# Neural cell adhesion molecule 1 (NCAM1), Sus scrofa

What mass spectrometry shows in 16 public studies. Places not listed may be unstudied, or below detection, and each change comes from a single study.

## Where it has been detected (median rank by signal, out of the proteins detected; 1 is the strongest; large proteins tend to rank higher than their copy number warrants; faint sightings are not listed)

cerebral cortex	rank 180 of 4600 (1 study)
caudate nucleus	rank 350 of 5100 (1 study)
blood plasma	rank 180 of 1000 (1 study)
granulosa cells	rank 400 of 3700 (2 studies, 130 to 680)
anterior pituitary cells	rank 600 of 6400 (1 study)
left atrium	rank 620 of 5200 (1 study)
right atrium	rank 700 of 5200 (1 study)
blood serum	rank 220 of 320 (1 study)
cerebrospinal fluid	rank 340 of 740 (1 study)
right ventricle	rank 930 of 5000 (1 study)
left ventricle	rank 1100 of 5000 (1 study)
artery	rank 840 of 2100 (1 study)
fermented sausage (Sus scrofa with Lactococcus lactis)	rank 1000 of 1900 (1 study)
heart left ventricle	rank 1500 of 3500 (1 study)
longissimus dorsi muscle	rank 2000 of 5100 (1 study)
lung	rank 2100 of 4600 (1 study)
lung	rank 2400 of 6100 (1 study)
pancreas	rank 3900 of 6900 (1 study)
endometrium	rank 3400 of 5100 (1 study)

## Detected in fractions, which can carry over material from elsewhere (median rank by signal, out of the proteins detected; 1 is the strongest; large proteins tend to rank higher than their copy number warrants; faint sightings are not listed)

blood plasma, depleted of abundant proteins	rank 180 of 1100 (1 study)

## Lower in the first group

abdominal sepsis with early APRV vs sham laparotomy — blood plasma of female Yorkshire pigs depleted of abundant proteins, 36 h into the experiment — 1.7-fold (n=4)
6 months vs 0 months old, large-body Lijiang pigs — longissimus dorsi muscle of large-body Lijiang pigs — 2.1-fold (n=3)